== Qtrt2 Queuine tRNA-ribosyltransferase accessory subunit 2 in Mus musculus ==

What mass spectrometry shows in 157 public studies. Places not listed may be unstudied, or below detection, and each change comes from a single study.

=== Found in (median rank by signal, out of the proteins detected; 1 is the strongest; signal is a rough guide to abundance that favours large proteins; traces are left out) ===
  cancer-associated fibroblasts — rank 990 of 5500 (1 study)
  E0771 cells — rank 1200 of 6000 (1 study)
  activated CD4+ T cells — rank 1300 of 4600 (2 studies, 1000 to 1600)
  LM3 cells — rank 1900 of 5800 (1 study)
  naive CD8+ T cells — rank 1800 of 4300 (1 study)
  reticulocytes — rank 1500 of 2700 (1 study)
  anterior presomitic mesoderm — rank 2600 of 7500 (1 study)
  somites — rank 2600 of 7500 (1 study)
  glomerulus — rank 2400 of 6300 (1 study)
  posterior presomitic mesoderm — rank 2600 of 7400 (1 study)
  mammary tumor cells — rank 1600 of 2700 (1 study)
  neural progenitor cells — rank 2500 of 6300 (1 study)
  neuroblastoma tumor — rank 2900 of 8200 (2 studies, 2700 to 3100)
  NSC-34 cells — rank 2600 of 6300 (1 study)
  primary myoblasts — rank 2500 of 6000 (1 study)
  activated B cells — rank 2900 of 7800 (2 studies, 2800 to 2900)
  blood progenitor cells — rank 3000 of 8300 (1 study)
  embryonic cerebral cortex — rank 2500 of 5300 (1 study)
  pluripotent stem cells — rank 2800 of 7000 (1 study)
  Pfa1 cells — rank 2200 of 4100 (1 study)
  head — rank 2600 of 5800 (1 study)
  small cell lung cancer cells — rank 2700 of 5700 (1 study)
  ML-1 cells — rank 3000 of 7000 (1 study)
  testis — rank 3500 of 8900 (2 studies, 2600 to 4400)
  CD8+ T cells — rank 3200 of 6800 (7 studies, 1700 to 4500)
  LLC cells — rank 2900 of 5500 (1 study)
  gastruloids — rank 2800 of 5000 (1 study)
  retinal progenitor cells — rank 2700 of 4700 (1 study)
  spermatogonia — rank 3500 of 7300 (1 study)
  pancreatic cancer cells — rank 3500 of 7100 (1 study)
  mini-oocytes — rank 3200 of 6000 (1 study)
  naive CD4+ T cells — rank 2800 of 4500 (1 study)
  BV-2 cells — rank 3500 of 7100 (2 studies, 2900 to 4100)
  N9 microglia — rank 3300 of 6300 (1 study)
  embryonic stem cells — rank 3100 of 5300 (19 studies, middle half 2600 to 3400)
  muscle stem cells — rank 3500 of 6900 (1 study)
  embryo — rank 3200 of 5700 (1 study)
  pancreatic islets — rank 3900 of 8400 (3 studies, 3400 to 4300)
  immortalized bone marrow-derived macrophages — rank 3000 of 5100 (3 studies, 2200 to 3200)
  spermatocytes — rank 3600 of 7000 (1 study)
  BMA3.1A7 cells — rank 3200 of 5500 (1 study)
  AML cells — rank 3200 of 5600 (1 study)
  lymph node T cells — rank 3600 of 7000 (1 study)
  NIH-3T3 cells — rank 3600 of 6800 (1 study)
  embryonic fibroblasts — rank 3600 of 6600 (16 studies, middle half 2900 to 4100)
  CGR8 cells — rank 3400 of 6000 (1 study)
  CD4+ T cells — rank 3800 of 7100 (6 studies, 1600 to 4400)
  Ba/F3 cells — rank 3300 of 5300 (2 studies, 3200 to 3300)
  preCFU-E bone marrow progenitors — rank 3000 of 4400 (1 study)
  B16-F10 cells — rank 3900 of 7400 (1 study)
  large intestine — rank 3800 of 7300 (1 study)
  mIMCD3 cells — rank 3400 of 5400 (1 study)
  skin fibroblasts — rank 3400 of 5400 (1 study)
  fibroblasts — rank 3800 of 6400 (2 studies, 2700 to 4800)
  RAW264.7 cells — rank 3600 of 5700 (2 studies)
  B cells — rank 4000 of 7000 (2 studies, 3800 to 4200)
  Th2 cells — rank 4100 of 7200 (2 studies)
  colon epithelial cells — rank 3800 of 6200 (2 studies, 3100 to 4600)
  round spermatids — rank 3500 of 5200 (1 study)
  cytotoxic T cells — rank 4000 of 6800 (3 studies, 3900 to 4200)
  iKras PDAC cells — rank 3500 of 5100 (1 study)
  T cells — rank 4100 of 6800 (2 studies, 4000 to 4200)
  pancreas — rank 4300 of 7400 (2 studies, 3900 to 4600)
  IMG microglial cells — rank 4400 of 7700 (2 studies, 4300 to 4400)
  neocortex — rank 3600 of 5100 (1 study)
  cortical astrocytes — rank 4100 of 6500 (1 study)
  heart — rank 3800 of 5500 (1 study)
  retina — rank 4200 of 6500 (2 studies, 3400 to 4900)
  spleen — rank 4700 of 8100 (5 studies, 4200 to 5400)
  glomeruli — rank 5100 of 9700 (1 study)
  stomach — rank 4600 of 7700 (3 studies, 4300 to 5000)
  ovary — rank 4400 of 6900 (2 studies, 3600 to 5100)
  kidney glomerulus — rank 4900 of 8800 (1 study)
  colon — rank 5100 of 9400 (2 studies, 5000 to 5200)
  hematopoietic progenitor cells — rank 4300 of 6600 (1 study)
  C2C12 cells — rank 4500 of 7200 (1 study)
  thymus — rank 4700 of 7900 (2 studies, 4000 to 5400)
  small intestine — rank 4400 of 6900 (1 study)
  peritoneal macrophages — rank 4400 of 6800 (1 study)
  MIN6 cells — rank 4900 of 8300 (1 study)
  bone marrow-derived macrophages — rank 4800 of 7800 (1 study)
  embryo head — rank 4700 of 7400 (1 study)
  tenocytes — rank 4300 of 6200 (1 study)
  bone marrow inflammatory monocytes — rank 4500 of 6700 (1 study)
  bone marrow — rank 4300 of 6200 (1 study)
  hepatocytes — rank 4900 of 7700 (2 studies, 4800 to 5000)
  kidney — rank 5100 of 8200 (3 studies, 4500 to 7200)
  Hepa 1-6 cells — rank 5100 of 7800 (1 study)
  lung — rank 5600 of 8200 (4 studies, 3600 to 6400)
  liver — rank 5900 of 8600 (5 studies, 3600 to 7100)
  spinal cord macrophages — rank 5800 of 8400 (1 study)
  brain — rank 6200 of 9400 (3 studies, 4300 to 6800)

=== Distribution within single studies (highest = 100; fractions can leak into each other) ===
  BV-2 cells 100, cultured microglia 20, microglia 19
  fractions of neural stem cells: cytosol 100, whole 50, nucleus 16

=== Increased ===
  8-cell embryo vs 4-cell embryo — mouse oocytes and preimplantation embryos — quantified only in 8-cell (n=3)
  LPS + IL-4 stimulation vs naive — primary B cells from mouse lymph nodes, activated in culture — 3.5x (n=3)
  LPS and IL-4 (24 h) vs naive — CD19+ B cells sorted from lymph nodes of adult C57BL/6 mice — 1.8x (n=3)
  anti-IgM + anti-CD40 (40 h) vs naive — B cells purified from lymph nodes of adult C57BL/6 mice — 1.7x (n=3)
  CD3/CD28 activation for 24 h vs non-stimulated, empty vector — primary CD4+ T cells from mice transduced with an empty vector — 1.5x (n=4)
  CD3/CD28 activation for 48 h vs non-stimulated, empty vector — primary CD4+ T cells from mice transduced with an empty vector — 1.7x (n=4)
  ZNG1 mutant vs wild type, both with Beng50 — cultured mouse cells with mutant ZNG1 vs cultured mouse cells with wild-type ZNG1 — 2.1x (n=4)
  day 3 vs day 0 of reprogramming, wild-type — mouse embryonic fibroblasts and early iPSC colonies during reprogramming with Yamanaka factors — 2.3x (n=3)
  day 3 vs day 0 of reprogramming, CYLD-deficient — mouse embryonic fibroblasts and early iPSC colonies during reprogramming with Yamanaka factors — 2.5x (n=3)
  Clpp knockout plus Lonp1 knockdown vs control — immortalized mouse embryonic fibroblasts — 1.7x (n=3)
  medium from Atg7 knockout adipocytes vs medium from wild type adipocytes, both on high-fat diet — medium conditioned for 24 h by gonadal white adipose tissue adipocytes from high-fat-diet-fed mice — 1.5x (n=4)

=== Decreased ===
  trametinib plus nintedanib (3 days) vs untreated — secreted proteins in concentrated culture supernatant of mouse 9091 pancreatic cancer cells — 3.3x (n=3)
  wild-type C. rodentium-attached cells (6 dpi) vs uninfected — EpCAM+ colonic epithelial cells sorted from distal colon of C57BL/6 mice — 1.6x (n=3)
  CYLD-deficient vs wild-type, day 3 of reprogramming — mouse embryonic fibroblasts and early iPSC colonies during reprogramming with Yamanaka factors — 2.1x (n=3)
  CYLD-deficient vs wild-type, day 4 of reprogramming — mouse embryonic fibroblasts and early iPSC colonies during reprogramming with Yamanaka factors — 2x (n=3)
  heterozygous Chchd10 mutant knock-in vs wild type — heart tissue of mice — 1.6x (n=4)
  Pam3CSK4 (100 ng/mL, 6 h) vs untreated — immortalized bone-marrow-derived macrophages from mice — 3.5x (n=3)
  wild-type Citrobacter rodentium infection vs uninfected — intestinal epithelial cells isolated from the colon of mice — 1.7x (n=2)
  4 weeks vs 1 week of age — kidney of C57BL/6J mice — 1.7x (n=10)

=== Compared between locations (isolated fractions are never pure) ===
  nucleus vs whole cell input — mouse neural stem cells — 3.1x lower (n=4)
  nucleus vs cytosol — mouse neural stem cells — 6.3x lower (n=4)